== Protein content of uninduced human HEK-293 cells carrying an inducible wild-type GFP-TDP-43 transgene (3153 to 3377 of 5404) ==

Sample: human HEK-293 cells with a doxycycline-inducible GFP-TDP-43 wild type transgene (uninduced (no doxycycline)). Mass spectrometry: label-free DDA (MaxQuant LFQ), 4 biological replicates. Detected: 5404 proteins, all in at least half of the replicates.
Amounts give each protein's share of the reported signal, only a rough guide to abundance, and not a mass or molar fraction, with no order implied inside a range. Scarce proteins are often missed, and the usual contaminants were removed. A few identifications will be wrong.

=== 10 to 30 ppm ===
ABCB1 (ATP-dependent translocase ABCB1); ABCB7 (Iron-sulfur clusters transporter ABCB7, mitochondrial); ACBD5 (Acyl-CoA-binding domain-containing protein 5); ACOT13 (Acyl-coenzyme A thioesterase 13); ACTR1B (Beta-centractin); ACYP1 (Acylphosphatase-1); AKT2 (RAC-beta serine/threonine-protein kinase); ALDH16A1 (Aldehyde dehydrogenase family 16 member A1); ANKRD28 (Serine/threonine-protein phosphatase 6 regulatory ankyrin repeat subunit A); ARHGEF12 (Rho guanine nucleotide exchange factor 12); ARID2 (AT-rich interactive domain-containing protein 2); ASB6 (Ankyrin repeat and SOCS box protein 6); ASPSCR1 (Tether containing UBX domain for GLUT4); ATP6V1D (V-type proton ATPase subunit D); AURKB (Aurora kinase B); BABAM1 (BRISC and BRCA1-A complex member 1); BANP (Protein BANP); BRD8 (Bromodomain-containing protein 8).
C5orf24 (UPF0461 protein C5orf24); C6orf120 (UPF0669 protein C6orf120); CALCOCO2 (Calcium-binding and coiled-coil domain-containing protein 2); CCDC59 (Thyroid transcription factor 1-associated protein 26); CCDC85C (Coiled-coil domain-containing protein 85C); CDC45 (Cell division control protein 45 homolog); CDS2 (Phosphatidate cytidylyltransferase 2); CENPE (Centromere-associated protein E); CENPH (Centromere protein H); CEP43 (Centrosomal protein 43); CEP85 (Centrosomal protein of 85 kDa); CETN2 (Centrin-2); CGN (Cingulin); CHML (Rab proteins geranylgeranyltransferase component A 2); CHMP1A (Charged multivesicular body protein 1a); CLU (Clusterin); CNOT10 (CCR4-NOT transcription complex subunit 10); COG4 (Conserved oligomeric Golgi complex subunit 4).
COQ8B (Atypical kinase COQ8B, mitochondrial); CUSTOS (Protein CUSTOS); CUTC (Copper homeostasis protein cutC homolog); DDX28 (Probable ATP-dependent RNA helicase DDX28); DDX49 (Probable ATP-dependent RNA helicase DDX49); DHX40 (Probable ATP-dependent RNA helicase DHX40); DPF2 (Zinc finger protein ubi-d4); DRAP1 (Dr1-associated corepressor); DUS2 (tRNA-dihydrouridine(20) synthase [NAD(P)+]-like); EDRF1 (Erythroid differentiation-related factor 1); EED (Polycomb protein EED); EEFSEC (Selenocysteine-specific elongation factor); ELMOD2 (ELMO domain-containing protein 2); EML2 (Echinoderm microtubule-associated protein-like 2); EP300 (Histone acetyltransferase p300); EPS8 (Epidermal growth factor receptor kinase substrate 8); ERCC4 (DNA repair endonuclease XPF); ERI1 (3'-5' exoribonuclease 1).
ERO1B (ERO1-like protein beta); EXOC1 (Exocyst complex component 1); EXOC6 (Exocyst complex component 6); EXOSC8 (Exosome complex component RRP43); FAM111B (Serine protease FAM111B); FAM162A (Protein FAM162A); FARP1 (FERM, ARHGEF and pleckstrin domain-containing protein 1); FOXK2 (Forkhead box protein K2); GATC (Glutamyl-tRNA(Gln) amidotransferase subunit C, mitochondrial); GDPD1 (Lysophospholipase D GDPD1); GLRX (Glutaredoxin-1); GMEB2 (Glucocorticoid modulatory element-binding protein 2); GNPNAT1 (Glucosamine 6-phosphate N-acetyltransferase); GOLM2 (Protein GOLM2); GON7 (EKC/KEOPS complex subunit GON7); GPN1 (GPN-loop GTPase 1); GPX4 (Phospholipid hydroperoxide glutathione peroxidase GPX4); GSK3B (Glycogen synthase kinase-3 beta).
GYG1 (Glycogenin-1); HCCS (Holocytochrome c-type synthase); HEBP1 (Heme-binding protein 1); HIP1R (Huntingtin-interacting protein 1-related protein); HMGA2 (High mobility group protein HMGI-C); HMGN5 (High mobility group nucleosome-binding domain-containing protein 5); HSCB (Iron-sulfur cluster co-chaperone protein HscB); HTATIP2 (Protein HTATIP2); IFT74 (Intraflagellar transport protein 74 homolog); IRAK1 (Interleukin-1 receptor-associated kinase 1); KAT7 (Histone acetyltransferase KAT7); KATNB1 (Katanin p80 WD40 repeat-containing subunit B1); KIF21A (Kinesin-like protein KIF21A); KIF3A (Kinesin-like protein KIF3A); KMT2A (Histone-lysine N-methyltransferase 2A); LCMT1 (Leucine carboxyl methyltransferase 1); LGMN (Legumain); LPCAT1 (Lysophosphatidylcholine acyltransferase 1).
LRRC41 (Leucine-rich repeat-containing protein 41); LSM1 (U6 snRNA-associated Sm-like protein LSm1); MACROD1 (ADP-ribose glycohydrolase MACROD1); MAP4K5 (Mitogen-activated protein kinase kinase kinase kinase 5); MAP7D1 (MAP7 domain-containing protein 1); MAPK14 (Mitogen-activated protein kinase 14); MEA1 (Male-enhanced antigen 1); METTL13 (eEF1A lysine and N-terminal methyltransferase); MGME1 (Mitochondrial genome maintenance exonuclease 1); MIS18A (Protein Mis18-alpha); MOCS3 (Adenylyltransferase and sulfurtransferase MOCS3); MORF4L1 (Mortality factor 4-like protein 1); MRGBP (MRG/MORF4L-binding protein); MRPL21 (Large ribosomal subunit protein bL21m); MRPL32 (Large ribosomal subunit protein bL32m); MRPL48 (Large ribosomal subunit protein mL48); MRPL57 (Large ribosomal subunit protein mL63); MRPS14 (Small ribosomal subunit protein uS14m).
MRPS21 (Small ribosomal subunit protein bS21m); MRPS24 (Small ribosomal subunit protein uS3m); MRPS25 (Small ribosomal subunit protein mS25); MRPS33 (Small ribosomal subunit protein mS33); MT-ATP8 (ATP synthase F(0) complex subunit 8); MTMR6 (Phosphatidylinositol-3,5-bisphosphate 3-phosphatase MTMR6); MYL6B (Myosin light chain 6B); MYO1E (Unconventional myosin-Ie); MYO5A (Unconventional myosin-Va); NAA16 (N-alpha-acetyltransferase 16, NatA auxiliary subunit); NCBP2 (Nuclear cap-binding protein subunit 2); NDUFA12 (NADH dehydrogenase [ubiquinone] 1 alpha subcomplex subunit 12); NDUFA3 (NADH dehydrogenase [ubiquinone] 1 alpha subcomplex subunit 3); NDUFAF3 (NADH dehydrogenase [ubiquinone] 1 alpha subcomplex assembly factor 3); NEDD1 (Protein NEDD1); NFYC (Nuclear transcription factor Y subunit gamma); NHERF2 (Na(+)/H(+) exchange regulatory cofactor NHE-RF2); NISCH (Nischarin).
NOM1 (Nucleolar MIF4G domain-containing protein 1); NR3C1 (Glucocorticoid receptor); OCIAD2 (OCIA domain-containing protein 2); OPTN (Optineurin); OSTF1 (Osteoclast-stimulating factor 1); OTUD4 (OTU domain-containing protein 4); OXR1 (Oxidation resistance protein 1); PALS1 (Protein PALS1); PANK4 (4'-phosphopantetheine phosphatase); PCK2 (Phosphoenolpyruvate carboxykinase [GTP], mitochondrial); PCYOX1 (Prenylcysteine oxidase 1); PDK1 ([Pyruvate dehydrogenase (acetyl-transferring)] kinase isozyme 1, mitochondrial); PDLIM7 (PDZ and LIM domain protein 7); PFN2 (Profilin-2); PGRMC2 (Membrane-associated progesterone receptor component 2); PHAF1 (Phagosome assembly factor 1); PINX1 (PIN2/TERF1-interacting telomerase inhibitor 1); POLR3B (DNA-directed RNA polymerase III subunit RPC2).
POLR3E (DNA-directed RNA polymerase III subunit RPC5); PPCDC (Phosphopantothenoylcysteine decarboxylase); PPIL2 (RING-type E3 ubiquitin-protein ligase PPIL2); PPP4C (Serine/threonine-protein phosphatase 4 catalytic subunit); PRPF38B (Pre-mRNA-splicing factor 38B); PTPRG (Receptor-type tyrosine-protein phosphatase gamma); PURB (Transcriptional regulator protein Pur-beta); QNG1 (Queuosine 5'-phosphate N-glycosylase/hydrolase); RAB23 (Ras-related protein Rab-23); RABGAP1 (Rab GTPase-activating protein 1); RABL3 (Rab-like protein 3); RAI1 (Retinoic acid-induced protein 1); RAPGEF6 (Rap guanine nucleotide exchange factor 6); RDH13 (Retinol dehydrogenase 13); RECQL5 (ATP-dependent DNA helicase Q5); RELA (Transcription factor p65); RER1 (Protein RER1); RIMOC1 (RAB7A-interacting MON1-CCZ1 complex subunit 1).
RPL37A (Large ribosomal subunit protein eL43); RPUSD2 (Pseudouridylate synthase RPUSD2); RTN1 (Reticulon-1); SAAL1 (Protein SAAL1); SAMD4B (Protein Smaug homolog 2); SASS6 (Spindle assembly abnormal protein 6 homolog); SBNO1 (Protein strawberry notch homolog 1); SEC24B (Protein transport protein Sec24B); SEL1L (Protein sel-1 homolog 1); SELENBP1 (Methanethiol oxidase); SENP3 (Sentrin-specific protease 3); SETDB1 (Histone-lysine N-methyltransferase SETDB1); SH3BGRL3 (SH3 domain-binding glutamic acid-rich-like protein 3); SIRT2 (NAD-dependent protein deacetylase sirtuin-2); SKA1 (SKA complex subunit 1); SLC27A2 (Long-chain fatty acid transport protein 2); SLC2A1 (Solute carrier family 2, facilitated glucose transporter member 1); SLC38A2 (Sodium-coupled neutral amino acid symporter 2).
SLC7A5 (Large neutral amino acids transporter small subunit 1); SMAD2/SMAD3 (Mothers against decapentaplegic homolog 2); SNRPG/SNRPGP15 (Small nuclear ribonucleoprotein G); SORT1 (Sortilin); SRP19 (Signal recognition particle 19 kDa protein); STX5 (Syntaxin-5); TACC1 (Transforming acidic coiled-coil-containing protein 1); TAOK1 (Serine/threonine-protein kinase TAO1); TASOR (Protein TASOR); TBC1D10B (TBC1 domain family member 10B); TELO2 (Telomere length regulation protein TEL2 homolog); THEM6 (Protein THEM6); TIGAR (Fructose-2,6-bisphosphatase TIGAR); TM9SF2 (Transmembrane 9 superfamily member 2); TMED5 (Transmembrane emp24 domain-containing protein 5); TMED7 (Transmembrane emp24 domain-containing protein 7); TMEM165 (Putative divalent cation/proton antiporter TMEM165); TMUB1 (Transmembrane and ubiquitin-like domain-containing protein 1).
TOLLIP (Toll-interacting protein); TRIOBP (TRIO and F-actin-binding protein); TRNT1 (CCA tRNA nucleotidyltransferase 1, mitochondrial); TSEN2 (tRNA-splicing endonuclease subunit Sen2); TTC33 (Tetratricopeptide repeat protein 33); TTC5 (Tetratricopeptide repeat protein 5); TTF2 (Transcription termination factor 2); TUT4 (Terminal uridylyltransferase 4); UBE2H (Ubiquitin-conjugating enzyme E2 H); UBQLN2 (Ubiquilin-2); UBXN4 (UBX domain-containing protein 4); UQCC1 (Ubiquinol-cytochrome c reductase complex assembly factor 1); VPS13C (Intermembrane lipid transfer protein VPS13C); VPS52 (Vacuolar protein sorting-associated protein 52 homolog); VPS53 (Vacuolar protein sorting-associated protein 53 homolog); WARS2 (Tryptophan--tRNA ligase, mitochondrial); WASF2 (Actin-binding protein WASF2); WDR33 (pre-mRNA 3' end processing protein WDR33).
WDR55 (WD repeat-containing protein 55); XIAP (E3 ubiquitin-protein ligase XIAP); XRCC4 (DNA repair protein XRCC4); YAP1 (Transcriptional coactivator YAP1); ZBTB33 (Transcriptional regulator Kaiso); ZC3H7B (Zinc finger CCCH domain-containing protein 7B); ZFAND6 (AN1-type zinc finger protein 6); ZNF143 (Zinc finger protein 143); ZNF768 (Zinc finger protein 768).